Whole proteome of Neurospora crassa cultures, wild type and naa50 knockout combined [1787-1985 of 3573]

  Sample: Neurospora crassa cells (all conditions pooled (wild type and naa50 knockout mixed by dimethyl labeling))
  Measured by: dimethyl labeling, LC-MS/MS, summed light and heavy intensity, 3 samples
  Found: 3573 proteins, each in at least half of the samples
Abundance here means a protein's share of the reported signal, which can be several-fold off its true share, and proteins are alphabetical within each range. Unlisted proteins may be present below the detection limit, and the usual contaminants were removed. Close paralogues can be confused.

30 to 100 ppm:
  alf1 Tubulin-folding cofactor B
  ant-1 Protein arginine N-methyltransferase 2
  aod-1 Alternative oxidase, mitochondrial
  arg-15 Beta-Ala-His dipeptidase
  asf-1 Histone chaperone asf-1
  bbp-1 Branchpoint-bridging protein
  camk-2 Calcium/calmodulin-dependent protein kinase type I
  cia84 Complex I intermediate-associated protein 84, mitochondrial
  COQ7 5-demethoxyubiquinone hydroxylase, mitochondrial
  cyt-4 Mitochondrial protein cyt-4
  fbp-1 Fructose-1,6-bisphosphatase
  gh16-1 Mixed-linked glucanase
  gla-1 Glucoamylase
  gst-4 Glutathione S-transferase-4
  hsf-2 HSF-type DNA-binding domain-containing protein
  img2 Large ribosomal subunit protein mL49
  inv Invertase
  mrpl24 Large ribosomal subunit protein bL28m
  mrpl39 Large ribosomal subunit protein bL33m
  msp-4 Pre-mRNA-splicing factor syf2
  myo2 Myosin type-2 heavy chain 2
  NCS2 Cytoplasmic tRNA 2-thiolation protein 2
  NCU00057 Ubiquinol cytochrome-c reductase assembly protein Cbp3
  NCU00088 4-nitrophenylphosphatase
  NCU00332 Uncharacterized protein
  NCU00346 EBDP2
  NCU00388 ANK_REP_REGION domain-containing protein
  NCU00409 Chorismate mutase/prephenate dehydratase
  NCU00536 Homoserine O-acetyltransferase
  NCU00633 LYC1 C-terminal domain-containing protein
  NCU00650 Wdr1p
  NCU00829 Ferric reductase
  NCU00950 tRNA dihydrouridine synthase
  NCU01081 F-box domain-containing protein
  NCU01118 SGS-domain-containing protein
  NCU01121 ANK_REP_REGION domain-containing protein
  NCU01337 Dihydrofolate synthetase
  NCU01399 Short chain dehydrogenase/reductase family protein
  NCU01471 Nuclear protein SNF4
  NCU01655 DUF2012 domain-containing protein
  NCU01728 6-phosphofructo-2-kinase, variant
  NCU01822 Vacuolar protein sorting-associated protein 29
  NCU01826 DUF250 domain membrane protein
  NCU02000 Splicing factor subunit
  NCU02203 C2H2 finger domain-containing protein
  NCU02428 Nucleolar essential protein 1
  NCU02477 Ribosome biogenesis protein Sqt1
  NCU02543 Aspartate aminotransferase
  NCU02724 HLH transcription factor
  NCU02726 Ethanolamine kinase
  NCU02899 Maintenance of telomere capping protein 1
  NCU03083 Uncharacterized protein
  NCU03319 COPII-coated vesicle protein SurF4/Erv29
  NCU03440 AP-2 complex subunit alpha
  NCU03632 Farnesyltransferase/geranylgeranyltransferase type I alpha subunit
  NCU03855 CCR4-NOT transcription complex
  NCU03860 mRNA stability protein
  NCU03890 Stromal membrane-associated protein
  NCU04197 CipC protein
  NCU04466 Cyanamide hydratase
  NCU04610 Oxysterol binding protein
  NCU04832 2-dehydropantoate 2-reductase
  NCU05007 Spindle poison sensitivity protein Scp3
  NCU05219 Uncharacterized protein
  NCU05345 Zearalenone lactonase
  NCU05706 Glutathione S-transferase
  NCU05837 Vacuolar protein sorting-associated protein
  NCU06048 40S ribosomal protein S30
  NCU06091 Vacuolar protein sorting-associated protein 74
  NCU06102 Uncharacterized protein
  NCU06217 Nucleolar protein 4
  NCU06278 Elongation factor 2
  NCU06301 GFA domain-containing protein
  NCU06303 Alcohol dehydrogenase
  NCU06336 N2,N2-dimethylguanosine tRNA methyltransferase
  NCU06587 Mitochondrial fission process protein 1
  NCU06776 Nuclear envelope protein
  NCU06882 RBR-type E3 ubiquitin transferase
  NCU06974 Histidinol-phosphatase
  NCU06997 Gamma interferon inducible lysosomal thiol reductase
  NCU07120 DUF1264 domain-containing protein
  NCU07415 Proline iminopeptidase
  NCU07714 SYO1-like TPR repeats domain-containing protein
  NCU07725 Chorismate mutase
  NCU07855 FAR1 domain-containing protein
  NCU08022 Poly(A) polymerase
  NCU08026 3 exoribonuclease
  NCU08324 DNA-binding protein HGH1
  NCU08436 Alpha/beta hydrolase
  NCU08687 Galactokinase
  NCU08771 Acetolactate synthase
  NCU08976 Elongation of fatty acids protein
  NCU08985 Very-long-chain (3R)-3-hydroxyacyl-CoA dehydratase
  NCU09048 U4/U6 snRNA-associated-splicing factor PRP24
  NCU09063 Nuclear condensin complex subunit Smc4
  NCU09090 Phosphopantothenate-cysteine ligase
  NCU09499 Uncharacterized protein
  NCU09519 2,5-diketo-D-gluconic acid reductase A
  NCU09571 tRNA (Adenine-N(1)-)-methyltransferase non-catalytic subunit trm6
  NCU09572 Actin-related protein 2/3 complex subunit 3
  NCU09783 D-isomer specific 2-hydroxyacid dehydrogenase
  NCU09878 DUF3844 domain-containing protein
  NCU09880 Small nuclear ribonucleoprotein G
  NCU11237 PRA1 family protein
  NCU16397 Nuclear polyadenylated RNA-binding protein Nab2
  NCU16400 Dynactin subunit
  NCU16496 NUDIX family hydrolase
  NCU16652 Filamentation protein
  nuo21.3c NADH-ubiquinone oxidoreductase 23 kDa subunit, mitochondrial
  nuo6.6 NADH:ubiquinone oxidoreductase 6.6kD subunit
  pet123 Small ribosomal subunit protein mS26
  pp-2 Protein arginine N-methyltransferase
  pzl-1 Serine/threonine-protein phosphatase
  stk-25 ABC1 protein
  sym-1 Protein sym-1
  un-4 Mitochondrial import inner membrane translocase subunit tim16
  vvd Vivid PAS protein VVD

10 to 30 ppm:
  9G6.250 Vacuolar membrane protease
  9G6.310 Probable protein transport protein Sec61 subunit gamma
  drh-11 ATP-dependent RNA helicase drs1
  fmp-52 Protein fmp-52, mitochondrial
  G17A4.170 NADH-ubiquinone oxidoreductase 19.3 kDa subunit, mitochondrial
  hsp78 Heat shock protein 78
  mrpl51 Large ribosomal subunit protein mL43
  mrps12 Small ribosomal subunit protein uS12m
  NCU00089 MYND domain-containing protein
  NCU00364 DUF1749-domain-containing protein
  NCU00435 SNF7 family protein
  NCU00513 Phosphotransferase enzyme family domain-containing protein
  NCU00591 Methylcrotonoyl-CoA carboxylase subunit alpha
  NCU00597 Deoxyribose-phosphate aldolase 2
  NCU00905 N-acylethanolamine amidohydrolase
  NCU01104 ATP-dependent RNA helicase MSS116
  NCU01340 HD domain-containing protein
  NCU01409 Ran-binding protein
  NCU01503 Pre-rRNA processing protein Tsr1
  NCU01571 Geranylgeranyl transferase type-2 subunit alpha
  NCU01753 Gamma-glutamyltranspeptidase
  NCU02532 NEDD8-activating enzyme E1 catalytic subunit
  NCU02729 Transducin family protein
  NCU02967 Ankyrin repeat domain-containing protein
  NCU03042 U2 snRNP component prp10
  NCU03401 Prefoldin subunit 4
  NCU03486 C3H1-type domain-containing protein
  NCU04022 C2H2 finger domain-containing protein
  NCU04073 General negative regulator of transcription subunit 4
  NCU04124 Golgi membrane protein
  NCU04327 DNA helicase
  NCU04454 Mannosyltransferase
  NCU04588 Uncharacterized protein
  NCU04596 Gamma-cysteine synthetase regulatory subunit
  NCU05165 Pyridoxamine phosphate oxidase
  NCU05226 ABC transporter
  NCU05338 Uncharacterized protein
  NCU05716 Defective in cullin neddylation protein
  NCU05832 S-adenosyl-L-methionine-dependent methyltransferase
  NCU05844 Uncharacterized protein
  NCU05899 Flotillin domain-containing protein
  NCU06008 Uncharacterized protein
  NCU06052 DnaJ domain-containing protein
  NCU06123 Phosphoketolase
  NCU06145 RING-6
  NCU06191 Glutathione synthetase
  NCU06459 Differentiation regulator
  NCU06485 RNA polymerase I associated factor, A49-like protein
  NCU06576 Uncharacterized protein
  NCU07467 LCCL domain-containing protein
  NCU07658 Protein transporter sec72
  NCU07723 Norsolorinic acid reductase
  NCU07741 1-acyl-sn-glycerol-3-phosphate acyltransferase 2
  NCU07757 Transcription initiation factor TFIID complex 60 kDa subunit
  NCU07773 Thymidylate kinase
  NCU07886 SRP9-21 domain-containing protein
  NCU08359 Cytidine deaminase
  NCU08604 Nucleoporin Nup159/Nup146 N-terminal domain-containing protein
  NCU08962 M protein, serotype 2.1
  NCU09407 Patatin-like phospholipase domain-containing protein
  NCU09594 Seryl-tRNA synthetase
  NCU09600 Dienelactone hydrolase
  NCU09744 Nuclear pore complex subunit
  NCU09866 Thyroid hormone receptor interactor 12, variant 1
  NCU10789 Ubiquitin-protein ligase Sel1/Ubx2
  NCU11292 Uncharacterized protein
  NCU11348 NADH-ubiquinone oxidoreductase B18 subunit
  NCU16454 Bacilysin biosynthesis oxidoreductase bacC
  nmr Nitrogen metabolite repression protein nmr
  nop7 Pescadillo homolog
  paa-3 Protein cft1
  Pad-1 RNA splicing factor Pad-1
  rib-5 Riboflavin synthase subunit alpha
  sfh-5 Phosphatidylinositol transfer protein sfh-5
  so Fso1
  stk-38 Serine/threonine protein kinase
  thr-5 L-allo-threonine aldolase
  tim23 Mitochondrial import inner membrane translocase subunit tim23
  TRM82 tRNA (guanine-N(7)-)-methyltransferase non-catalytic subunit TRM82
  ubr1 E3 ubiquitin-protein ligase
  var1 Small ribosomal subunit protein uS3m
  vsp-1 Sorting nexin mvp1